## MNB8.13 Large ribosomal subunit protein bL9c in Arabidopsis thaliana

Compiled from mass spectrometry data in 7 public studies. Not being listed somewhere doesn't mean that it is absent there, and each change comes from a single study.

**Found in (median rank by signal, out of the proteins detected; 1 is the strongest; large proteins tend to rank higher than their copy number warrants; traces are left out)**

- mature pollen	#1100 of 3700 (1 study)
- whole plant	#2300 of 10000 (1 study)
- seed	#3700 of 7800 (1 study)
- seedling	#3600 of 6800 (1 study)

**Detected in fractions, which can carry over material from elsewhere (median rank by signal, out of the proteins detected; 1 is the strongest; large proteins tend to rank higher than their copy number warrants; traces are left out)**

- cell suspension culture, soluble fraction	#780 of 6000 (1 study)
- seed, monosomes	#1000 of 6300 (1 study)

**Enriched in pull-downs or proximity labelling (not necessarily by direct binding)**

- CASP1-TurboID vs plasma membrane TurboID (SYP122) [streptavidin pull-downs from roots of Arabidopsis thaliana seedlings fed biotin]: quantified only in CASP1-TurboID (n=3)